## Nvl Nuclear valosin-containing protein-like, Mus musculus

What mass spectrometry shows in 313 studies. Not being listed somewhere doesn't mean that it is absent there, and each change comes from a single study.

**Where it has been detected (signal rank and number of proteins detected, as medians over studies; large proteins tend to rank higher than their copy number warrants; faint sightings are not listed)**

- ML-1 cells | rank 420 of 7000 (1 study)
- MH22a cells | rank 470 of 6300 (1 study)
- activated CD4+ T cells | rank 520 of 4600 (2 studies, 430 to 610)
- NSC-34 cells | rank 620 of 6300 (1 study)
- E0771 cells | rank 620 of 6000 (1 study)
- embryo head | rank 690 of 7400 (1 study)
- B16-F10 cells | rank 760 of 7400 (1 study)
- colon epithelium (Mus musculus with Citrobacter rodentium) | rank 760 of 6300 (1 study)
- MutuDC cells | rank 830 of 6400 (1 study)
- blood progenitor cells | rank 1000 of 8300 (1 study)
- lymph node T cells | rank 980 of 7000 (1 study)
- hepatoma cells | rank 1100 of 8600 (1 study)
- retinal progenitor cells | rank 840 of 4700 (1 study)
- Hoxb8 progenitor cells | rank 870 of 4800 (1 study)
- N9 microglia | rank 1000 of 6300 (1 study)
- gastruloids | rank 920 of 5000 (1 study)
- embryonic stem cells | rank 920 of 4900 (26 studies, middle half 730 to 1300)
- LLC cells | rank 980 of 5500 (1 study)
- somites | rank 1200 of 7500 (1 study)
- embryo | rank 1100 of 5700 (1 study)
- anterior presomitic mesoderm | rank 1200 of 7500 (1 study)
- immortalized macrophages | rank 1000 of 4900 (1 study)
- posterior presomitic mesoderm | rank 1300 of 7400 (1 study)
- MIN6 cells | rank 1400 of 8300 (1 study)
- preCFU-E bone marrow progenitors | rank 1000 of 4400 (1 study)
- pluripotent stem cells | rank 1300 of 7000 (1 study)
- Th2 cells | rank 1300 of 7200 (2 studies, 890 to 1800)
- head | rank 1200 of 5800 (1 study)
- B cells | rank 1200 of 6000 (3 studies, 820 to 2000)
- cytotoxic T cells | rank 1300 of 6600 (5 studies, 1200 to 1400)
- activated B cells | rank 1400 of 7800 (2 studies, 1100 to 1800)
- spermatocytes | rank 1500 of 7000 (1 study)
- induced regulatory T cells | rank 1100 of 3800 (1 study)
- Neuro-2a cells | rank 1500 of 6900 (3 studies, 1300 to 1600)
- activated splenocytes | rank 1300 of 5000 (1 study)
- CGR8 cells | rank 1500 of 6000 (1 study)
- neocortex | rank 1400 of 5100 (1 study)
- spleen B cells | rank 1500 of 5900 (2 studies, 1200 to 1800)
- pre-B cells | rank 1100 of 3100 (1 study)
- cortical neurons (Mus musculus with West Nile virus) | rank 1400 of 4800 (1 study)
- bone marrow pro/pre-B cells | rank 1300 of 4200 (1 study)
- spinal cord neural stem cells | rank 1500 of 5400 (1 study)
- CD8+ T cells | rank 1600 of 6500 (14 studies, middle half 1200 to 2000)
- Hepa 1-6 cells | rank 1800 of 7800 (1 study)
- T-cell blasts | rank 1400 of 4100 (1 study)
- Th17 cells | rank 1400 of 4600 (2 studies, 1100 to 1700)
- muscle satellite cells | rank 1100 of 2700 (1 study)
- preMegE bone marrow progenitors | rank 1400 of 4200 (1 study)
- naive CD4+ T cells | rank 1400 of 4200 (2 studies, 900 to 1900)
- T cells | rank 1700 of 6100 (3 studies, 1200 to 2500)
- CLU177 cells | rank 1400 of 4100 (1 study)
- spermatogonia | rank 1700 of 5900 (2 studies, 1600 to 1900)
- mIMCD-3 cells | rank 1600 of 5100 (2 studies, 1100 to 2100)
- J774A.1 cells | rank 1800 of 5900 (1 study)
- colon epithelial cells | rank 1900 of 6800 (3 studies, 1400 to 3000)
- kidney medullary cells | rank 1500 of 4200 (1 study)
- lung tumor | rank 1600 of 4400 (1 study)
- hematopoietic progenitor cells | rank 1900 of 6600 (1 study)
- MEF cells | rank 1800 of 5100 (1 study)
- pancreatic epithelial cells | rank 1800 of 5400 (1 study)
- LM3 cells | rank 1900 of 5800 (1 study)
- fibroblasts | rank 2000 of 6400 (2 studies, 1700 to 2400)
- CD4+ T cells | rank 2100 of 7100 (7 studies, 1500 to 2800)
- lung adenocarcinoma cells | rank 1900 of 5500 (1 study)
- mammary tumor cells | rank 1300 of 2700 (1 study)
- spinal cord stem cell cultures | rank 1800 of 4900 (1 study)
- Ba/F3 cells | rank 1900 of 4900 (3 studies, 1400 to 2000)
- primary myoblasts | rank 1900 of 5000 (2 studies, 1400 to 2400)
- bone marrow inflammatory monocytes | rank 2200 of 6700 (1 study)
- neural stem cells | rank 1700 of 4000 (3 studies, 1700 to 2000)
- BMA3.1A7 cells | rank 2000 of 5500 (1 study)
- AML12 cells | rank 2100 of 5600 (2 studies, 1900 to 2300)
- ovary | rank 2400 of 6900 (2 studies, 2200 to 2600)
- Pfa1 cells | rank 1900 of 4100 (1 study)
- cortical astrocytes | rank 2400 of 6500 (1 study)
- round spermatids | rank 2300 of 6100 (2 studies, 1500 to 3100)
- embryonic fibroblasts | rank 2400 of 6400 (19 studies, middle half 1700 to 2900)
- pancreatic cancer organoids | rank 2200 of 5100 (1 study)
- RAW264.7 cells | rank 2200 of 5300 (3 studies, 1900 to 2400)
- AML cells | rank 2300 of 5600 (1 study)
- immortalized bone marrow-derived macrophages | rank 2000 of 4400 (5 studies, 1300 to 2400)
- blastocyst | rank 2000 of 4400 (3 studies, 1400 to 2800)
- iKras PDAC cells | rank 2200 of 5100 (1 study)
- hepatocytes | rank 2600 of 7100 (2 studies, 2200 to 3000)
- fetal liver HSPCs | rank 1900 of 3800 (1 study)
- Hoxb8-derived neutrophils | rank 2000 of 3900 (1 study)
- thymus | rank 2800 of 7900 (2 studies, 2700 to 3000)
- glomeruli | rank 3200 of 9700 (1 study)
- C2C12 cells | rank 2500 of 6100 (2 studies, 2400 to 2700)
- testis | rank 2800 of 7200 (3 studies, 2600 to 5100)
- NCU10K cells | rank 1900 of 3600 (1 study)
- NIH-3T3 cells | rank 2500 of 5700 (5 studies, 1900 to 3500)
- bone marrow-derived macrophages | rank 2800 of 7100 (4 studies, 1100 to 4500)
- inhibitory forebrain neurons | rank 2100 of 3800 (1 study)
- lineage-negative bone marrow cells | rank 2100 of 4000 (1 study)
- intestinal organoids | rank 2500 of 5300 (2 studies, 2100 to 2900)
- forebrain excitatory neurons | rank 2300 of 4700 (1 study)
- naive CD8+ T cells | rank 2400 of 4700 (2 studies, 2100 to 2600)
- bone marrow monocytes | rank 2200 of 4100 (1 study)
- bEnd.3 cells | rank 2600 of 5300 (2 studies, 1900 to 3300)
- Pfa1 embryonic fibroblasts | rank 1900 of 2800 (1 study)
- cardiac outflow tract | rank 2800 of 6200 (1 study)
- neuroblastoma tumor | rank 3300 of 8200 (2 studies, 2500 to 4100)
- mast cells | rank 3000 of 6600 (1 study)
- B16 cells | rank 2800 of 5600 (1 study)
- IMG microglial cells | rank 3300 of 7700 (2 studies, 3200 to 3300)
- microglia | rank 3200 of 7000 (5 studies, 3000 to 4600)
- cancer-associated fibroblasts | rank 2800 of 5500 (1 study)
- BV-2 cells | rank 3000 of 6200 (3 studies, 1000 to 3800)
- small cell lung cancer cells | rank 2900 of 5700 (1 study)
- mini-oocytes | rank 3000 of 6000 (1 study)
- kidney glomerulus | rank 3600 of 8800 (1 study)
- muscle stem cells | rank 3000 of 5900 (2 studies, 2800 to 3300)
- natural killer cells | rank 2700 of 4600 (2 studies, 2400 to 2900)
- pancreatic cancer cells | rank 3300 of 7100 (1 study)
- spinal cord macrophages | rank 3700 of 8400 (1 study)
- tenocytes | rank 3200 of 6200 (1 study)
- spleen | rank 3600 of 7800 (8 studies, middle half 2600 to 4100)
- cortical neurons | rank 3000 of 5500 (5 studies, 1100 to 3800)
- marginal zone B cells | rank 2900 of 4900 (1 study)
- splenic marginal zone B cells | rank 2900 of 4900 (1 study)
- small intestine epithelium | rank 2900 of 4900 (1 study)
- intestinal epithelial cells | rank 3600 of 7300 (1 study)
- pancreas | rank 3700 of 7400 (2 studies, 2800 to 4500)
- γδT17 cells | rank 3300 of 6100 (1 study)
- pancreatic islets | rank 3900 of 8500 (2 studies, 3200 to 4700)
- ileum | rank 3400 of 6100 (1 study)
- lung fibroblasts | rank 3700 of 7100 (1 study)
- splenic red pulp macrophages | rank 3600 of 6400 (1 study)
- Paneth cells | rank 3000 of 4600 (1 study)
- distal colon | rank 3400 of 6000 (1 study)
- GT1-7 cells | rank 2900 of 4200 (1 study)
- retina | rank 3300 of 5300 (2 studies, 2700 to 3800)
- podocytes | rank 3900 of 7400 (1 study)
- forebrain | rank 3900 of 7600 (1 study)
- liver | rank 3700 of 6500 (17 studies, middle half 3200 to 4400)
- brain | rank 4400 of 9400 (3 studies, 4200 to 4700)
- peritoneal exudate cells | rank 3100 of 4700 (1 study)
- Paneth cells (Mus musculus with Salmonella enterica) | rank 3100 of 4600 (1 study)
- peritoneal mast cells | rank 3100 of 4700 (1 study)
- cerebellum | rank 3600 of 6000 (1 study)
- kidney | rank 4100 of 8100 (4 studies, 3300 to 5100)
- liver-recruited macrophages | rank 3200 of 4600 (1 study)
- neural retina | rank 3700 of 6200 (2 studies, 3200 to 4200)
- proximal colon | rank 3700 of 5900 (1 study)
- heart | rank 3300 of 4900 (3 studies, 1900 to 4800)
- liver sinusoidal endothelial cells | rank 3900 of 6500 (1 study)
- macrophages | rank 3600 of 5500 (2 studies, 3500 to 3700)
- diaphragm | rank 3800 of 6100 (1 study)
- glomerulus | rank 4000 of 6300 (3 studies, 3400 to 4200)
- cerebral cortex | rank 4200 of 7000 (3 studies, 1400 to 4900)
- lung | rank 4400 of 7500 (4 studies, 3200 to 5400)
- peritoneal macrophages | rank 4200 of 6800 (1 study)
- paw skin | rank 4200 of 6900 (2 studies, 4000 to 4500)
- colon | rank 4800 of 8200 (4 studies, 2300 to 5100)
- brain endothelial cells | rank 4800 of 7200 (1 study)
- stomach | rank 5200 of 8000 (2 studies, 4900 to 5500)
- hippocampus | rank 5100 of 7700 (3 studies, 1800 to 5500)
- striatum | rank 5500 of 8800 (1 study)
- brown adipose tissue | rank 5300 of 7900 (1 study)
- visceral adipose tissue | rank 5700 of 8700 (1 study)
- subcutaneous adipose tissue | rank 5900 of 8700 (1 study)
- thalamus | rank 6000 of 8800 (1 study)
- primary neurons | rank 6300 of 9200 (1 study)

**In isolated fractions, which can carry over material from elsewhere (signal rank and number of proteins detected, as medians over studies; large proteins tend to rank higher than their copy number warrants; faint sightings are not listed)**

- hepatic stellate cells, membranes | rank 76 of 3900 (1 study)
- pluripotent stem cells, chromatin | rank 270 of 5600 (1 study)
- embryonic stem cells, nucleus | rank 310 of 4900 (2 studies, 97 to 520)
- early differentiated embryonic stem cells, chromatin | rank 290 of 4200 (1 study)
- embryonic stem cells, chromatin | rank 260 of 3400 (6 studies, 180 to 460)
- epiblast stem cells, chromatin | rank 330 of 4000 (1 study)
- C2C12 cells, nucleus | rank 410 of 5800 (1 study)
- liver, pericentric heterochromatin | rank 410 of 2100 (1 study)
- leptotene/zygotene spermatocytes, chromatin | rank 410 of 1700 (1 study)
- embryonic stem cells, mitotic chromosomes | rank 560 of 3100 (1 study)
- forebrain excitatory neurons, nucleus | rank 480 of 2100 (1 study)
- stem cells, chromatin | rank 730 of 4600 (1 study)
- liver, nucleus | rank 580 of 2800 (1 study)
- brain, pericentric heterochromatin | rank 590 of 2800 (1 study)
- embryonic stem cells, nuclear extract | rank 670 of 3200 (2 studies, 600 to 740)
- hepatic stellate cells, cytosol | rank 720 of 3100 (1 study)

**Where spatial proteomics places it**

- nucleolus | kidney
- nucleus, non-chromatin | E14TG2a cells
- nucleus | liver

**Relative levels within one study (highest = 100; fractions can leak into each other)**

- blastocyst 100, morula 64, 8-cell embryo 37, MII oocytes 24, down to late 2-cell embryo 22
- microglia 100, BV-2 cells 61, cultured microglia 15
- fractions of neural stem cells: nucleus 100, whole 76, cytosol 39

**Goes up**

- LPS + IL-4 stimulation vs naive — primary B cells from mouse lymph nodes, activated in culture — 2.4x (n=3)
- activated vs naive — primary B cells from mouse lymph nodes — 2.3x (n=3)
- LPS and IL-4 (24 h) vs naive — CD19+ B cells sorted from lymph nodes of adult C57BL/6 mice — 1.9x (n=3)
- anti-CD40 (40 h) vs naive — B cells purified from lymph nodes of adult C57BL/6 mice — 1.5x (n=3)
- anti-CD40 + IL-4 (40 h) vs naive — B cells purified from lymph nodes of adult C57BL/6 mice — 2.9x (n=3)
- anti-IgM (40 h) vs naive — B cells purified from lymph nodes of adult C57BL/6 mice — 2.5x (n=3)
- anti-IgM + anti-CD40 (40 h) vs naive — B cells purified from lymph nodes of adult C57BL/6 mice — 2.8x (n=3); this study has 2 more such comparisons
- blastocyst vs full-grown oocyte — blastocysts from C57BL/6J female x PWK/PhJ male mice, cultured in vitro from 8-cell embryos vs full-grown oocytes of C57BL/6J female mice — 41x (n=2)
- CD3/CD28 stimulation for 48 h vs not stimulated, Foxk1 knockout — CD8+ T cells from wild-type mice — 2.2x (n=4)
- CRM12 C. rodentium-attached cells (6 dpi) vs uninfected — EpCAM+ colonic epithelial cells sorted from distal colon of C57BL/6 mice — 1.6x (n=3)
- ZNG1 mutant vs wild type, both with Beng50 — cultured mouse cells with mutant ZNG1 vs cultured mouse cells with wild-type ZNG1 — 1.8x (n=4)
- CYLD-deficient vs wild-type, day 4 of reprogramming — mouse embryonic fibroblasts and early iPSC colonies during reprogramming with Yamanaka factors — 2x (n=3)
- day 3 vs day 0 of reprogramming, wild-type — mouse embryonic fibroblasts and early iPSC colonies during reprogramming with Yamanaka factors — 1.5x (n=3)
- day 3 vs day 0 of reprogramming, CYLD-deficient — mouse embryonic fibroblasts and early iPSC colonies during reprogramming with Yamanaka factors — 1.6x (n=3)
- serum/LIF steady state vs 2iL ground state — mouse E14Tg2a embryonic stem cells — 1.6x (n=3)
- wild-type Citrobacter rodentium infection vs uninfected — intestinal epithelial cells isolated from the colon of mice — 1.7x (n=2)

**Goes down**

- quizartinib (24 h) vs untreated — mouse Ba/F3 cells expressing FLT3-ITD with the insertion in the juxtamembrane domain — 1.5x (n=4)
- Compound 27 Elovl1 inhibitor (7 days) vs vehicle — membrane fraction of bone marrow cells from INR leukemic mice co-cultured with bone marrow endothelial cells — 2.5x (n=3)
- high-fat diet vs normal chow diet — interscapular brown adipose tissue of mice — 1.4x (n=4)
- C. rodentium-attached vs non-attached cells, wild-type infection at 6 dpi — EpCAM+ colonic epithelial cells sorted from distal colon of C57BL/6 mice — 1.9x (n=3)
- C. rodentium-attached vs non-attached cells, CRM12 infection at 6 dpi — EpCAM+ colonic epithelial cells sorted from distal colon of C57BL/6 mice — 1.4x (n=3)
- Ctu1 knockout vs control, both with 50 nM rapamycin — mouse EPP2 pancreatic cancer cells with doxycycline-induced Cas9 — 1.5x (n=5)
- Elp3 knockout vs control, both with 50 nM rapamycin — mouse EPP2 pancreatic cancer cells with doxycycline-induced Cas9 — 1.5x (n=5)
- 120 h vs 0 h — mouse embryonic stem cell-derived gastruloids — 1.5x (n=3)
- day 4 neutrophils vs day 0 progenitors, control cells — neutrophils differentiated from mouse Hoxb8 cells for 4 days vs mouse Hoxb8 cell-derived progenitors, before differentiation — 2.7x (n=3)
- Pam3CSK4 (100 ng/mL, 6 h) vs untreated — immortalized bone-marrow-derived macrophages from mice — 1.6x (n=3)
- transfected Kdo2-lipid A (1 ng/mL, 24 h) vs untreated — immortalized bone-marrow-derived macrophages from mice — 1.7x (n=3)
- Pam3CSK4 priming then transfected Kdo2-lipid A vs untreated — immortalized bone-marrow-derived macrophages from mice — 2x (n=3)
- Pam3CSK4 priming then transfected lipid IVa vs untreated — immortalized bone-marrow-derived macrophages from mice — 1.7x (n=3)
- differentiated enterocyte-like state (Wnt inhibition with IWP-2) vs crypt-like state (Wnt stimulation with CHIR99021) — mini-gut organoids grown from mouse Lgr5+ intestinal stem cells in Matrigel — 2.4x (n=3)
- differentiated (Wnt inhibition, IWP-2) vs crypt-like (Wnt stimulation, CHIR99021) — mini-gut organoids grown in Matrigel from mouse Lgr5+ intestinal stem cells — 2.4x (n=3)
- 4 weeks vs 1 week of age — kidney of C57BL/6J mice — 2.3x (n=10)
- hepatocyte Tsc1 knockout with RagA GTP vs wild type — livers of adult female mice after 24 h fasting — 1.4x (n=4)
- poly(I:C) (10 µg/ml, 24 h) vs untrained — macrophages differentiated in culture from mouse Hoxb8 progenitors with M-CSF — 1.5x (n=4)
- IgE and IL-4 vs untreated — cultured primary mouse mast cells — 2x (n=4)
- E15.5 vs E14 — neocortex lysate of CD-1 mice — 1.7x (n=3)
- postnatal day 15 vs day 10 — oocytes isolated from mouse ovaries — 1.7x (n=6)
- beta-cell Vps41 knockout vs floxed control — pancreatic islets of female mice — 1.9x (n=3)
- 4 weeks vs 1 week of age — spleen of C57BL/6J mice — 1.5x (n=10)

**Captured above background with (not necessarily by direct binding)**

- IRSp53-GFP pull-down vs GFP alone, both untreated — anti-GFP pull-downs from mouse CAD cells — quantified only in IRSp53 untreated (n=5)
- FUS pull-down vs control pull-down — affinity pull-downs from cultured mouse cells — 3.2x (n=4)
- EdU pulse-chase (2 h) vs DMSO control with 2 h chase — streptavidin pull-downs of EdU-labelled DNA-bound proteins from murine polyomavirus-infected C57 mouse embryonic fibroblasts — quantified only in Chase EdU (n=5)
- SPIC-GFP pull-down vs wild-type control pull-down, 2i inhibitors and LIF for 3 days — anti-GFP pull-downs from nuclear extracts of mouse E14 embryonic stem cells — 3.1x (n=3)
- MCM2-TurboID pull-down vs control — streptavidin pull-downs of biotinylated proteins from S-phase synchronized mouse NIH3T3 cells — quantified only in MCM2 (n=2)
- POLE3-TurboID pull-down vs control — streptavidin pull-downs of biotinylated proteins from S-phase synchronized mouse NIH3T3 cells — quantified only in POLE3 (n=2)
- FLAG-Trnp1 pull-down vs untagged Trnp1 control — anti-FLAG pull-downs from nuclear extracts of mouse P19 cells expressing Trnp1 — 3.2x (n=3)
- EED pull-down from wild-type vs Eed knockout cells — anti-EED pull-downs from mouse trophoblast stem cells — 9x (n=3)

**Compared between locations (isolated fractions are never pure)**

- liver vs brain — Mus musculus — 1.4x higher (n=2)
- nucleus vs cytosol — mouse neural stem cells — 2.4x higher (n=4)
- pDC vs cDC1 — Mus musculus — 1.6x lower (n=4)
- preCFU-E vs preMegE, both wild type — Mus musculus — 1.6x higher (n=3)
- TIS vs parental cell lysate — Mus musculus T-cell blasts — 6.2x lower (n=3)
- exosomes vs parental cell lysate — Mus musculus T-cell blasts — 5.4x lower (n=3)
- exosomes vs parental cell lysate — Mus musculus T-cell blasts — 7.1x lower (n=3)

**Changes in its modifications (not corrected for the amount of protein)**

- S184 phosphorylation (Q9DBY8): JAK2 V617F vs wild-type JAK2, both untreated — mouse Ba/F3 pro-B cells expressing JAK2 — quantified only in V617F untreated (n=4)
- S201 phosphorylation (Q9DBY8): HBSS starvation (1 h) vs fed DMEM, in ULK1-re-expressing cells — ULK1/ULK2 double knockout mouse embryonic fibroblasts — 2x lower (n=5)
- S210 phosphorylation (Q9DBY8): JAK2 V617F vs wild-type JAK2, both untreated — mouse Ba/F3 pro-B cells expressing JAK2 — 1.7x higher (n=4)
- S210 phosphorylation (Q9DBY8): 72 h of epiblast-like cell induction vs untreated — mouse embryonic stem cells (E14TG2a) differentiated towards epiblast-like cells — 2.3x higher (n=4)
- S214 phosphorylation (Q9DBY8): 72 h of epiblast-like cell induction vs untreated — mouse embryonic stem cells (E14TG2a) differentiated towards epiblast-like cells — 2x higher (n=4)